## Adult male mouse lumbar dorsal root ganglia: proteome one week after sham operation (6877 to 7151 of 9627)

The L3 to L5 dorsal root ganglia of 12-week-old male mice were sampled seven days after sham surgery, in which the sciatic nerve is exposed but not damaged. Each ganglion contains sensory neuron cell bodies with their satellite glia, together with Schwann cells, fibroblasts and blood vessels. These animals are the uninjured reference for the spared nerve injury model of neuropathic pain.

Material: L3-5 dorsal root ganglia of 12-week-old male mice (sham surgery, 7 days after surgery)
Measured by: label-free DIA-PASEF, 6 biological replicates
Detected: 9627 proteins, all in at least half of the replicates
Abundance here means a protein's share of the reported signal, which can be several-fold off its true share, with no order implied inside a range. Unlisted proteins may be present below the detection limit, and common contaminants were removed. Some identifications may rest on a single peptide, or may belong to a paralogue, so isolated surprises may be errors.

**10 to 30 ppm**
gene	protein
Abcd4	Lysosomal cobalamin transporter ABCD4
Abcg4	ATP-binding cassette subfamily G member 4
Abhd13	Protein ABHD13
Abhd17b	Alpha/beta hydrolase domain-containing protein 17B
Adgrb2	Adhesion G protein-coupled receptor B2
Adgrg6	Adhesion G-protein coupled receptor G6
Adgrl1	Adhesion G protein-coupled receptor L1
Adipor1	Adiponectin receptor protein 1
Akr1c13	Aldo-keto reductase family 1 member C13
Anln	Anillin
Antxr1	Anthrax toxin receptor 1
Arl6ip6	ADP-ribosylation factor-like protein 6-interacting protein 6
Asnsd1	Asparagine synthetase domain-containing protein 1
Asphd2	Aspartate beta-hydroxylase domain-containing protein 2
Atcay	Caytaxin
Atg12	Ubiquitin-like protein ATG12
Atr	Serine/threonine-protein kinase ATR
Avl9	Late secretory pathway protein AVL9 homolog
B3gnt8	UDP-GlcNAc:betaGal beta-1,3-N-acetylglucosaminyltransferase 8
B9d1	B9 domain-containing protein 1
Bcl9	B-cell CLL/lymphoma 9 protein
Bfar	Bifunctional apoptosis regulator
Blk/Lyn	Tyrosine-protein kinase Blk
Bloc1s1	Biogenesis of lysosome-related organelles complex 1 subunit 1
Bop1	Ribosome biogenesis protein BOP1
Bud13	BUD13 homolog
C1ra	Complement C1r-A subcomponent
C2	Complement C2
Carmil2	Capping protein, Arp2/3 and myosin-I linker protein 2
Ccnh	Cyclin-H
Cdc27	Cell division cycle protein 27 homolog
Cdc42ep3	Cdc42 effector protein 3
Cdk2ap1	Cyclin-dependent kinase 2-associated protein 1
Cenpa	Histone H3-like centromeric protein A
Cep135	Centrosomal protein of 135 kDa
Cep250	Centrosome-associated protein CEP250
Cetn3	Centrin-3
Chd1	Chromodomain-helicase-DNA-binding protein 1
Chd6	Chromodomain-helicase-DNA-binding protein 6
Chd8	Chromodomain-helicase-DNA-binding protein 8
Chn2	Beta-chimaerin
Ciao2a	Cytosolic iron-sulfur assembly component 2A
Cic	Protein capicua homolog
Cip2a	Protein CIP2A
Clec11a	C-type lectin domain family 11 member A
Clic6	Chloride intracellular channel protein 6
Cnnm1/Cnnm2	Metal transporter CNNM1
Cnot8	CCR4-NOT transcription complex subunit 8
Cntln	Centlein
Cptp	Ceramide-1-phosphate transfer protein
Creg1	Protein CREG1
Cstpp1	Centriolar satellite-associated tubulin polyglutamylase complex regulator 1
Cwc25	Pre-mRNA-splicing factor CWC25 homolog
Cwc27	Spliceosome-associated protein CWC27 homolog
Cwf19l2	CWF19-like protein 2
Cyp27a1	Sterol 26-hydroxylase, mitochondrial
Cyp4v2	Cytochrome P450 4V2
Dagla	Diacylglycerol lipase-alpha
Dcp2	m7GpppN-mRNA hydrolase
Dcun1d3	DCN1-like protein 3
Ddx28	Probable ATP-dependent RNA helicase DDX28
Dennd5a	DENN domain-containing protein 5A
Dhrs3	Short-chain dehydrogenase/reductase 3
Dmac2	Distal membrane-arm assembly complex protein 2
Dolk	Dolichol kinase
Dop1a	Protein DOP1A
Dph1	2-(3-amino-3-carboxypropyl)histidine synthase subunit 1
Dvl2	Segment polarity protein dishevelled homolog DVL-2
Eef1akmt2	EEF1A lysine methyltransferase 2
Eif2ak3	Eukaryotic translation initiation factor 2-alpha kinase 3
Entpd4	Ectonucleoside triphosphate diphosphohydrolase 4
Ext2	Exostosin-2
Eya3	Protein phosphatase EYA3
Fam117b	Protein FAM117B
Fam174a	Membrane protein FAM174A
Fam222b	Protein FAM222B
Fam32a	Protein FAM32A
Fam89b	Leucine repeat adapter protein 25
Fbxo30	F-box only protein 30
Fbxw11	F-box/WD repeat-containing protein 11
Fcer1g	High affinity immunoglobulin epsilon receptor subunit gamma
Flvcr1	Choline/ethanolamine transporter FLVCR1
Fmn2	Formin-2
Foxo3	Forkhead box protein O3
Fra10ac1	Protein FRA10AC1 homolog
Ftsj3	pre-rRNA 2'-O-ribose RNA methyltransferase FTSJ3
Galnt3	Polypeptide N-acetylgalactosaminyltransferase 3
Galt	Galactose-1-phosphate uridylyltransferase
Gpat4	Glycerol-3-phosphate acyltransferase 4
Gtf2a1	Transcription initiation factor IIA subunit 1
Haus4	HAUS augmin-like complex subunit 4
Hecw2	E3 ubiquitin-protein ligase HECW2
Helz	Probable helicase with zinc finger domain
Hsf1	Heat shock factor protein 1
Htr3a	5-hydroxytryptamine receptor 3A
Hycc2	Hyccin 2
Ibtk	Inhibitor of Bruton tyrosine kinase
Ifi204	Interferon-activable protein 204
Ifi205a	Interferon-activable protein 205-A
Ifit2	Interferon-induced protein with tetratricopeptide repeats 2
Ift81	Intraflagellar transport protein 81 homolog
Iftap	Intraflagellar transport-associated protein
Igf2bp2	Insulin-like growth factor 2 mRNA-binding protein 2
Igsf11	Immunoglobulin superfamily member 11
Ints4	Integrator complex subunit 4
Ipo13	Importin-13
Iqsec3	IQ motif and SEC7 domain-containing protein 3
Irak4	Interleukin-1 receptor-associated kinase 4
Irf2bp1	Interferon regulatory factor 2-binding protein 1
Irf9	Interferon regulatory factor 9
Itpkc	Inositol-trisphosphate 3-kinase C
Kif12	Kinesin-like protein KIF12
Kif1c	Kinesin-like protein KIF1C
Klf13	Krueppel-like factor 13
Klhl1	Kelch-like protein 1
Krit1	Krev interaction trapped protein 1
Laptm4a	Lysosomal-associated transmembrane protein 4A
Larp6	La-related protein 6
Lbp	Lipopolysaccharide-binding protein
Lin9	Protein lin-9 homolog
Lpcat2	Lysophosphatidylcholine acyltransferase 2
Lrrc41	Leucine-rich repeat-containing protein 41
LRWD1	Leucine-rich repeat and WD repeat-containing protein 1
Mal2	Protein MAL2
Mamdc2	MAM domain-containing protein 2
Map3k7	Mitogen-activated protein kinase kinase kinase 7
Map4k3	Mitogen-activated protein kinase kinase kinase kinase 3
Mapk12	Mitogen-activated protein kinase 12
Mblac1	Metallo-beta-lactamase domain-containing protein 1
Mcmbp	Mini-chromosome maintenance complex-binding protein
Mctp1	Multiple C2 and transmembrane domain-containing protein 1
Mea1	Male-enhanced antigen 1
Med17	Mediator of RNA polymerase II transcription subunit 17
Mettl21A	Protein N-lysine methyltransferase METTL21A
Mocs1	Molybdenum cofactor biosynthesis protein 1
Mrps18c	Small ribosomal subunit protein bS18m
Mug2	Murinoglobulin-2
Myo16	Unconventional myosin-XVI
Myo1f	Unconventional myosin-If
N6amt1	
Naa16	N-alpha-acetyltransferase 16, NatA auxiliary subunit
Nadk	NAD kinase
Nagpa	N-acetylglucosamine-1-phosphodiester alpha-N-acetylglucosaminidase
Nanp	N-acylneuraminate-9-phosphatase
Napsa	Napsin-A
Nat9	Alpha/beta-tubulin-N-acetyltransferase 9
Necab2	N-terminal EF-hand calcium-binding protein 2
Nectin1	Nectin-1
Nedd1	Protein NEDD1
Nek3	Serine/threonine-protein kinase Nek3
Neo1	Neogenin
Nmnat1	Nicotinamide/nicotinic acid mononucleotide adenylyltransferase 1
Nob1	RNA-binding protein NOB1
Noc3l	Nucleolar complex protein 3 homolog
Nptxr	Neuronal pentraxin receptor
Nsmaf	Protein FAN
Nudt18	8-oxo-dGDP phosphatase NUDT18
Nwd2	NACHT and WD repeat domain-containing protein 2
Obsl1	Obscurin-like protein 1
Otulin	Ubiquitin thioesterase otulin
Pafah2	Platelet-activating factor acetylhydrolase 2, cytoplasmic
Pars2	Probable proline--tRNA ligase, mitochondrial
Pdcd2l	Programmed cell death protein 2-like
Pex10	Peroxisome biogenesis factor 10
Pex26	Peroxisome assembly protein 26
Phactr4	Phosphatase and actin regulator 4
Phaf1	Phagosome assembly factor 1
Phykpl	5-phosphohydroxy-L-lysine phospho-lyase
Pik3ap1	Phosphoinositide 3-kinase adapter protein 1
Pla2g4a	Cytosolic phospholipase A2
Plekhb2	Pleckstrin homology domain-containing family B member 2
Plpp2	Phospholipid phosphatase 2
Polr3d	DNA-directed RNA polymerase III subunit RPC4
Pomt1	Protein O-mannosyl-transferase 1
Ppm1k	Protein phosphatase Mn(2+)-dependent 1K
Prex2	Phosphatidylinositol 3,4,5-trisphosphate-dependent Rac exchanger 2 protein
Prtn3	Myeloblastin
Psmg4	Proteasome assembly chaperone 4
Pstpip1	Proline-serine-threonine phosphatase-interacting protein 1
Pstpip2	Proline-serine-threonine phosphatase-interacting protein 2
Ptprn	Receptor-type tyrosine-protein phosphatase-like N
Pusl1	tRNA pseudouridine synthase-like 1
Pwp1	Periodic tryptophan protein 1 homolog
Pwp2	Periodic tryptophan protein 2 homolog
Qtrt2	Queuine tRNA-ribosyltransferase accessory subunit 2
Rbm27	RNA-binding protein 27
Rbm34	RNA-binding protein 34
Rcbtb1	RCC1 and BTB domain-containing protein 1
Rfc3	Replication factor C subunit 3
Rft1	Man(5)GlcNAc(2)-PP-dolichol translocation protein RFT1
Rgl2	Ral guanine nucleotide dissociation stimulator-like 2
Ric8b	Chaperone Ric-8B
Rnaseh2c	Ribonuclease H2 subunit C
Rnf11	RING finger protein 11
Rpl7l1	Large ribosomal subunit protein uL30-like 1
Rpp38	Ribonuclease P protein subunit p38
Rtn2	Reticulon-2
Rtn4rl2	Reticulon-4 receptor-like 2
Rxrg	Retinoic acid receptor RXR-gamma
Ryr3	Ryanodine receptor 3
S100a8	Protein S100-A8
Saa4	Serum amyloid A-4 protein
Samd8	Sphingomyelin synthase-related protein 1
Scaf8	SR-related and CTD-associated factor 8
Scap	Sterol regulatory element-binding protein cleavage-activating protein
Scarb1	Scavenger receptor class B member 1
Scn4b	Sodium channel regulatory subunit beta-4
Selenoh	Selenoprotein H
Setd1a	Histone-lysine N-methyltransferase SETD1A
Sfxn2	Sideroflexin-2
Sgms1	Phosphatidylcholine:ceramide cholinephosphotransferase 1
Sh3d19	SH3 domain-containing protein 19
Sin3b	Paired amphipathic helix protein Sin3b
Slc17a5	Sialin
Slc25a23	Mitochondrial adenyl nucleotide antiporter SLC25A23
Slc25a28	Mitoferrin-2
Slc25a36	Solute carrier family 25 member 36
Slc25a40	Mitochondrial glutathione transporter SLC25A40
Slc30a5	Proton-coupled zinc antiporter SLC30A5
Slc35b4	Nucleotide sugar transporter SLC35B4
Slc36a4	Neutral amino acid uniporter 4
Slc38a7	Sodium-coupled neutral amino acid transporter 7
Slc43a1	Large neutral amino acids transporter small subunit 3
Slc6a6	Sodium- and chloride-dependent taurine transporter
Smn1	Survival motor neuron protein
Smyd3	Histone-lysine N-methyltransferase SMYD3
Sned1	Sushi, nidogen and EGF-like domain-containing protein 1
St3gal4	CMP-N-acetylneuraminate-beta-galactosamide-alpha-2,3-sialyltransferase 4
Stac2	SH3 and cysteine-rich domain-containing protein 2
Stard7	StAR-related lipid transfer protein 7, mitochondrial
Stk11ip	Serine/threonine-protein kinase 11-interacting protein
Syt7	Synaptotagmin-7
Szrd1	SUZ RNA-binding domain-containing
Taf11	Transcription initiation factor TFIID subunit 11
Taf12	Transcription initiation factor TFIID subunit 12
Tbc1d20	TBC1 domain family member 20
Tcp11l2	T-complex protein 11-like protein 2
Tefm	Transcription elongation factor, mitochondrial
Tenm2	Teneurin-2
Tle4	Transducin-like enhancer protein 4
Tmem120b	Transmembrane protein 120B
Tmem163	Transmembrane protein 163
Tmem70	Transmembrane protein 70, mitochondrial
Tmem97	Sigma intracellular receptor 2
Tnfrsf21	Tumor necrosis factor receptor superfamily member 21
Tnks	Poly [ADP-ribose] polymerase tankyrase-1
Togaram1	TOG array regulator of axonemal microtubules protein 1
Tor3a	Torsin-3A
Trpa1	Transient receptor potential cation channel subfamily A member 1
Trpm8	Transient receptor potential cation channel subfamily M member 8
Tspan6	Tetraspanin-6
Ttc33	Tetratricopeptide repeat protein 33
Tusc2	Tumor suppressor candidate 2
Tyw5	tRNA wybutosine-synthesizing protein 5
Ust	Uronyl 2-sulfotransferase
Utp11	Probable U3 small nucleolar RNA-associated protein 11
Vps13b	Intermembrane lipid transfer protein VPS13B
Vps54	Vacuolar protein sorting-associated protein 54
Wdfy4	WD repeat- and FYVE domain-containing protein 4
Wdr3	WD repeat-containing protein 3
Wdr46	WD repeat-containing protein 46
Wdr74	WD repeat-containing protein 74
Wdsub1	WD repeat, SAM and U-box domain-containing protein 1
Wipf1	WAS/WASL-interacting protein family member 1
Xrcc4	DNA repair protein XRCC4
Xylt2	Xylosyltransferase 2
Zc3h13	Zinc finger CCCH domain-containing protein 13
Zcchc8	Zinc finger CCHC domain-containing protein 8
Zfyve1	Zinc finger FYVE domain-containing protein 1
Zmym2	Zinc finger MYM-type protein 2
Znf148	Zinc finger protein 148
Znf24	Zinc finger protein 24
Znf346	Zinc finger protein 346
Znf462	Zinc finger protein 462
Znf706	Zinc finger protein 706